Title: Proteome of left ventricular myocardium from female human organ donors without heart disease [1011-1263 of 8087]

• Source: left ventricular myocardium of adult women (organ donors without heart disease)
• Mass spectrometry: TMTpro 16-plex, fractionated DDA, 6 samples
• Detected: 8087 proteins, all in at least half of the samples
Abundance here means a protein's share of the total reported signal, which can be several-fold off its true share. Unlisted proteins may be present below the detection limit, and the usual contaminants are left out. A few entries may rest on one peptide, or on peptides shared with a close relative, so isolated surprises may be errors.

1011. C7 Complement component C7  0.016%
1012. CSTB Cystatin-B  0.016%
1013. XPO1 Exportin-1  0.016%
1014. SNX2 Sorting nexin-2  0.016%
1015. ASS1 Argininosuccinate synthase  0.016%
1016. SUPV3L1 ATP-dependent RNA helicase SUPV3L1, mitochondrial  0.016%
1017. NCEH1 Neutral cholesterol ester hydrolase 1  0.016%
1018. SUGT1 Protein SGT1 homolog  0.016%
1019. NAPA Alpha-soluble NSF attachment protein  0.016%
1020. CA4 Carbonic anhydrase 4  0.016%
1021. PPFIBP1 Liprin-beta-1  0.016%
1022. HMGCL Hydroxymethylglutaryl-CoA lyase, mitochondrial  0.016%
1023. MAP2K1 Dual specificity mitogen-activated protein kinase kinase 1  0.016%
1024. HRG Histidine-rich glycoprotein  0.016%
1025. AHSA1 Activator of 90 kDa heat shock protein ATPase homolog 1  0.016%
1026. GLRX3 Glutaredoxin-3  0.016%
1027. LPL Lipoprotein lipase  0.016%
1028. RPL18 Large ribosomal subunit protein eL18  0.016%
1029. ECPAS Proteasome adapter and scaffold protein ECM29  0.016%
1030. ADSL Adenylosuccinate lyase  0.016%
1031. CMPK1 UMP-CMP kinase  0.016%
1032. NPTN Neuroplastin  0.016%
1033. COPS5 COP9 signalosome complex subunit 5  0.016%
1034. AP2A1 AP-2 complex subunit alpha-1  0.016%
1035. THBS1 Thrombospondin-1  0.016%
1036. SNX6 Sorting nexin-6  0.016%
1037. SLIRP SRA stem-loop-interacting RNA-binding protein, mitochondrial  0.016%
1038. PCYT2 Ethanolamine-phosphate cytidylyltransferase  0.016%
1039. PPM1A Protein phosphatase 1A  0.016%
1040. ABCE1 ATP-binding cassette sub-family E member 1  0.016%
1041. PLPBP Pyridoxal phosphate homeostasis protein  0.016%
1042. PCYOX1 Prenylcysteine oxidase 1  0.016%
1043. EPHX2 Bifunctional epoxide hydrolase 2  0.016%
1044. ASPH Aspartyl/asparaginyl beta-hydroxylase  0.016%
1045. PPP1CB Serine/threonine-protein phosphatase PP1-beta catalytic subunit  0.016%
1046. AKAP13 A-kinase anchor protein 13  0.016%
1047. ERP44 Endoplasmic reticulum resident protein 44  0.016%
1048. SGCB Beta-sarcoglycan  0.016%
1049. ALDH1L1 Cytosolic 10-formyltetrahydrofolate dehydrogenase  0.016%
1050. ALDH1B1 Aldehyde dehydrogenase X, mitochondrial  0.016%
1051. RPL35A Large ribosomal subunit protein eL33  0.016%
1052. NIPSNAP1 Protein NipSnap homolog 1  0.016%
1053. TPD52L2 Tumor protein D54  0.016%
1054. ECHDC3 Enoyl-CoA hydratase domain-containing protein 3, mitochondrial  0.016%
1055. TRMT10C tRNA methyltransferase 10 homolog C  0.016%
1056. SYNE2 Nesprin-2  0.016%
1057. PRKAB2 5'-AMP-activated protein kinase subunit beta-2  0.016%
1058. BDH2 Dehydrogenase/reductase SDR family member 6  0.016%
1059. BCKDHB 2-oxoisovalerate dehydrogenase subunit beta, mitochondrial  0.016%
1060. COA3 Cytochrome c oxidase assembly factor 3 homolog, mitochondrial  0.016%
1061. NDUFAF4 NADH dehydrogenase [ubiquinone] 1 alpha subcomplex assembly factor 4  0.016%
1062. BCAP29 B-cell receptor-associated protein 29  0.016%
1063. HDHD2 Haloacid dehalogenase-like hydrolase domain-containing protein 2  0.016%
1064. RECQL ATP-dependent DNA helicase Q1  0.016%
1065. LYZ Lysozyme C  0.016%
1066. SQOR Sulfide:quinone oxidoreductase, mitochondrial  0.016%
1067. BCS1L Mitochondrial chaperone BCS1  0.016%
1068. ALPK3 Alpha-protein kinase 3  0.016%
1069. VLDLR Very low-density lipoprotein receptor  0.015%
1070. DDX17 Probable ATP-dependent RNA helicase DDX17  0.015%
1071. APOC1 Apolipoprotein C-I  0.015%
1072. FAHD1 Oxaloacetate tautomerase FAHD1, mitochondrial  0.015%
1073. PTGR3 Prostaglandin reductase 3  0.015%
1074. LASP1 LIM and SH3 domain protein 1  0.015%
1075. PLAA Phospholipase A-2-activating protein  0.015%
1076. RPL14 Large ribosomal subunit protein eL14  0.015%
1077. EIF3L Eukaryotic translation initiation factor 3 subunit L  0.015%
1078. IMPDH2 Inosine-5'-monophosphate dehydrogenase 2  0.015%
1079. DPYSL3 Dihydropyrimidinase-related protein 3  0.015%
1080. H1-0 Histone H1.0  0.015%
1081. DDOST Dolichyl-diphosphooligosaccharide--protein glycosyltransferase 48 kDa subunit  0.015%
1082. APOA4 Apolipoprotein A-IV  0.015%
1083. PCBP2 Poly(rC)-binding protein 2  0.015%
1084. MCEE Methylmalonyl-CoA epimerase, mitochondrial  0.015%
1085. SSBP1 Single-stranded DNA-binding protein, mitochondrial  0.015%
1086. SCFD1 Sec1 family domain-containing protein 1  0.015%
1087. PSMA3 Proteasome subunit alpha type-3  0.015%
1088. FLII Protein flightless-1 homolog  0.015%
1089. RPL24 Large ribosomal subunit protein eL24  0.015%
1090. CUL3 Cullin-3  0.015%
1091. TCAP Telethonin  0.015%
1092. VPS13A Intermembrane lipid transfer protein VPS13A  0.015%
1093. ACAA1 3-ketoacyl-CoA thiolase, peroxisomal  0.015%
1094. ACOT13 Acyl-coenzyme A thioesterase 13  0.015%
1095. SNX1 Sorting nexin-1  0.015%
1096. PSMA5 Proteasome subunit alpha type-5  0.015%
1097. DHRS4 Dehydrogenase/reductase SDR family member 4  0.015%
1098. OTUB1 Ubiquitin thioesterase OTUB1  0.015%
1099. PSMD12 26S proteasome non-ATPase regulatory subunit 12  0.015%
1100. MAT2B Methionine adenosyltransferase 2 subunit beta  0.015%
1101. DNPEP Aspartyl aminopeptidase  0.015%
1102. PHLDB1 Pleckstrin homology-like domain family B member 1  0.015%
1103. MRPL1 Large ribosomal subunit protein uL1m  0.015%
1104. MARS1 Methionine--tRNA ligase, cytoplasmic  0.015%
1105. TXNDC5 Thioredoxin domain-containing protein 5  0.015%
1106. FSCN1 Fascin  0.015%
1107. SLC25A5 ADP/ATP translocase 2  0.015%
1108. HARS  0.015%
1109. ACSL3 Fatty acid CoA ligase Acsl3  0.015%
1110. UBE2V1 Ubiquitin-conjugating enzyme E2 variant 1  0.015%
1111. THRAP3 Thyroid hormone receptor-associated protein 3  0.015%
1112. PTGFRN Prostaglandin F2 receptor negative regulator  0.015%
1113. BVES  0.015%
1114. AKAP1 A-kinase anchor protein 1, mitochondrial  0.015%
1115. ARPC1A Actin-related protein 2/3 complex subunit 1A  0.015%
1116. RABGGTA Geranylgeranyl transferase type-2 subunit alpha  0.015%
1117. HSD17B8 (3R)-3-hydroxyacyl-CoA dehydrogenase  0.015%
1118. ARL3 ADP-ribosylation factor-like protein 3  0.015%
1119. MECR Enoyl-[acyl-carrier-protein] reductase, mitochondrial  0.015%
1120. DNM2 Dynamin-2  0.015%
1121. TMEM126A Transmembrane protein 126A  0.015%
1122. FAM136A Protein FAM136A  0.015%
1123. DNAJC7 DnaJ homolog subfamily C member 7  0.015%
1124. TSG101 Tumor susceptibility gene 101 protein  0.015%
1125. PSMD8 26S proteasome non-ATPase regulatory subunit 8  0.015%
1126. PPP2R5A Serine/threonine-protein phosphatase 2A 56 kDa regulatory subunit alpha isoform  0.015%
1127. RPS6 Small ribosomal subunit protein eS6  0.015%
1128. NSF Vesicle-fusing ATPase  0.015%
1129. ATPAF1 ATP synthase mitochondrial F1 complex assembly factor 1  0.015%
1130. ACTR3 Actin-related protein 3  0.015%
1131. SSB Lupus La protein  0.015%
1132. SERBP1 SERPINE1 mRNA-binding protein 1  0.015%
1133. RPL18A Large ribosomal subunit protein eL20  0.015%
1134. USP15 Ubiquitin carboxyl-terminal hydrolase 15  0.014%
1135. RPL36 Large ribosomal subunit protein eL36  0.014%
1136. MACROD1 ADP-ribose glycohydrolase MACROD1  0.014%
1137. UFL1 E3 UFM1-protein ligase 1  0.014%
1138. NDRG4 Protein NDRG4  0.014%
1139. HSPA2 Heat shock-related 70 kDa protein 2  0.014%
1140. SLC27A1 Long-chain fatty acid transport protein 1  0.014%
1141. LNPEP Leucyl-cystinyl aminopeptidase  0.014%
1142. SEC22B Vesicle-trafficking protein SEC22b  0.014%
1143. LSS Lanosterol synthase  0.014%
1144. TNPO1 Transportin-1  0.014%
1145. FKBP5 Peptidyl-prolyl cis-trans isomerase FKBP5  0.014%
1146. ACTN1 Alpha-actinin-1  0.014%
1147. SPR Sepiapterin reductase  0.014%
1148. MYOF Myoferlin  0.014%
1149. CDC42 Cell division control protein 42 homolog  0.014%
1150. RPL37A Large ribosomal subunit protein eL43  0.014%
1151. SMS Spermine synthase  0.014%
1152. MPC2 Mitochondrial pyruvate carrier 2  0.014%
1153. FLOT1 Flotillin-1  0.014%
1154. PGM2 Phosphopentomutase  0.014%
1155. PDE1C Dual specificity calcium/calmodulin-dependent 3',5'-cyclic nucleotide phosphodiesterase 1C  0.014%
1156. PECAM1 Platelet endothelial cell adhesion molecule  0.014%
1157. LYPLAL1 Lysophospholipase-like protein 1  0.014%
1158. APOO MICOS complex subunit MIC26  0.014%
1159. TNKS1BP1 182 kDa tankyrase-1-binding protein  0.014%
1160. AGRN Agrin  0.014%
1161. DYNC1LI2 Cytoplasmic dynein 1 light intermediate chain 2  0.014%
1162. MPST 3-mercaptopyruvate sulfurtransferase  0.014%
1163. HSPA12B Heat shock 70 kDa protein 12B  0.014%
1164. LAMA5 Laminin subunit alpha-5  0.014%
1165. PGRMC2 Membrane-associated progesterone receptor component 2  0.014%
1166. NQO2 Ribosyldihydronicotinamide dehydrogenase [quinone]  0.014%
1167. CCAR2 Cell cycle and apoptosis regulator protein 2  0.014%
1168. NPLOC4 Nuclear protein localization protein 4 homolog  0.014%
1169. TIMM50 Mitochondrial import inner membrane translocase subunit TIM50  0.014%
1170. EHD3 EH domain-containing protein 3  0.014%
1171. ENO2 Gamma-enolase  0.014%
1172. KLC1 Kinesin light chain 1  0.014%
1173. LTF Lactotransferrin  0.014%
1174. RABEP1 Rab GTPase-binding effector protein 1  0.014%
1175. NID2 Nidogen-2  0.014%
1176. SF3B1 Splicing factor 3B subunit 1  0.014%
1177. HNRNPUL1 Heterogeneous nuclear ribonucleoprotein U-like protein 1  0.014%
1178. BCO2 Carotenoid-cleaving dioxygenase, mitochondrial  0.014%
1179. TUBB Tubulin beta chain  0.014%
1180. PAM Peptidyl-glycine alpha-amidating monooxygenase  0.014%
1181. ACSF3 Malonate--CoA ligase ACSF3, mitochondrial  0.014%
1182. DIAPH1 Protein diaphanous homolog 1  0.014%
1183. LTBP2 Latent-transforming growth factor beta-binding protein 2  0.014%
1184. APEX1 DNA repair nuclease/redox regulator APEX1  0.014%
1185. TYMP Thymidine phosphorylase  0.014%
1186. NAPG Gamma-soluble NSF attachment protein  0.014%
1187. CAB39 Calcium-binding protein 39  0.014%
1188. TOMM5 Mitochondrial import receptor subunit TOM5 homolog  0.014%
1189. HSPA4L Heat shock 70 kDa protein 4L  0.014%
1190. RAD23B UV excision repair protein RAD23 homolog B  0.014%
1191. PPP2R2A Serine/threonine-protein phosphatase 2A 55 kDa regulatory subunit B alpha isoform  0.014%
1192. ARPC3 Actin-related protein 2/3 complex subunit 3  0.014%
1193. PIN1 Peptidyl-prolyl cis-trans isomerase NIMA-interacting 1  0.014%
1194. SF3B2 Splicing factor 3B subunit 2  0.014%
1195. ATP5MG ATP synthase F(0) complex subunit g, mitochondrial  0.014%
1196. MIF Macrophage migration inhibitory factor  0.014%
1197. SERPINF2 Alpha-2-antiplasmin  0.014%
1198. PGAM1 Phosphoglycerate mutase 1  0.014%
1199. MAP2K2 Dual specificity mitogen-activated protein kinase kinase 2  0.014%
1200. PFKL ATP-dependent 6-phosphofructokinase, liver type  0.014%
1201. HNRNPA3 Heterogeneous nuclear ribonucleoprotein A3  0.014%
1202. ATP6V1B2 V-type proton ATPase subunit B, brain isoform  0.014%
1203. GJA1 Gap junction alpha-1 protein  0.013%
1204. D2HGDH D-2-hydroxyglutarate dehydrogenase, mitochondrial  0.013%
1205. TIMM8A Mitochondrial import inner membrane translocase subunit Tim8 A  0.013%
1206. PPIL3 Peptidyl-prolyl cis-trans isomerase-like 3  0.013%
1207. SLC16A1 Monocarboxylate transporter 1  0.013%
1208. CHMP2A Charged multivesicular body protein 2a  0.013%
1209. P4HA1 Prolyl 4-hydroxylase subunit alpha-1  0.013%
1210. USP47 Ubiquitin carboxyl-terminal hydrolase 47  0.013%
1211. UBAP2L Ubiquitin-associated protein 2-like  0.013%
1212. GPC1 Glypican-1  0.013%
1213. TMEM143 Transmembrane protein 143  0.013%
1214. ECHDC2 Enoyl-CoA hydratase domain-containing protein 2, mitochondrial  0.013%
1215. RAB12 Ras-related protein Rab-12  0.013%
1216. NEK9 Serine/threonine-protein kinase Nek9  0.013%
1217. SERPINH1 Serpin H1  0.013%
1218. CLINT1 Clathrin interactor 1  0.013%
1219. SIRT3 NAD-dependent protein deacetylase sirtuin-3, mitochondrial  0.013%
1220. CPT1A Carnitine O-palmitoyltransferase 1, liver isoform  0.013%
1221. IGLL5 Immunoglobulin lambda-like polypeptide 5  0.013%
1222. COPG1 Coatomer subunit gamma-1  0.013%
1223. METAP2 Methionine aminopeptidase 2  0.013%
1224. IAH1 Isoamyl acetate-hydrolyzing esterase 1 homolog  0.013%
1225. PRKG1 cGMP-dependent protein kinase 1  0.013%
1226. SWAP70 Switch-associated protein 70  0.013%
1227. COMT Catechol O-methyltransferase  0.013%
1228. KANK1 KN motif and ankyrin repeat domain-containing protein 1  0.013%
1229. RPL13 Large ribosomal subunit protein eL13  0.013%
1230. SORD Sorbitol dehydrogenase  0.013%
1231. HMGCS2 Hydroxymethylglutaryl-CoA synthase, mitochondrial  0.013%
1232. STYXL2 Serine/threonine/tyrosine-interacting-like protein 2  0.013%
1233. ABI3BP Target of Nesh-SH3  0.013%
1234. PPP1R3A Protein phosphatase 1 regulatory subunit 3A  0.013%
1235. RAB18 Ras-related protein Rab-18  0.013%
1236. RPS15A Small ribosomal subunit protein uS8  0.013%
1237. HTATSF1 17S U2 SnRNP complex component HTATSF1  0.013%
1238. MFGE8 Lactadherin  0.013%
1239. TBCB Tubulin-folding cofactor B  0.013%
1240. MTAP S-methyl-5'-thioadenosine phosphorylase  0.013%
1241. GPX3 Glutathione peroxidase 3  0.013%
1242. MAVS Mitochondrial antiviral-signaling protein  0.013%
1243. TANGO2 Transport and Golgi organization protein 2 homolog  0.013%
1244. FTL Ferritin light chain  0.013%
1245. AP2B1 AP-2 complex subunit beta  0.013%
1246. NAE1 NEDD8-activating enzyme E1 regulatory subunit  0.013%
1247. TUBB6 Tubulin beta-6 chain  0.013%
1248. EPDR1 Mammalian ependymin-related protein 1  0.013%
1249. RPS7 Small ribosomal subunit protein eS7  0.013%
1250. CNP 2',3'-cyclic-nucleotide 3'-phosphodiesterase  0.013%
1251. COL14A1 Collagen alpha-1(XIV) chain  0.013%
1252. HSPB8 Heat shock protein beta-8  0.013%
1253. SRRT Serrate RNA effector molecule homolog  0.013%
1254. SACM1L Phosphatidylinositol-3-phosphatase SAC1  0.013%
1255. NDUFC2 NADH dehydrogenase [ubiquinone] 1 subunit C2  0.013%
1256. SF3B3 Splicing factor 3B subunit 3  0.013%
1257. TSN Translin  0.013%
1258. HECTD1 E3 ubiquitin-protein ligase HECTD1  0.013%
1259. PFDN2 Prefoldin subunit 2  0.013%
1260. MSRB2 Methionine-R-sulfoxide reductase B2, mitochondrial  0.013%
1261. SH3BGR SH3 domain-binding glutamic acid-rich protein  0.013%
1262. EEF1B2 Elongation factor 1-beta  0.013%
1263. C4BPA C4b-binding protein alpha chain  0.013%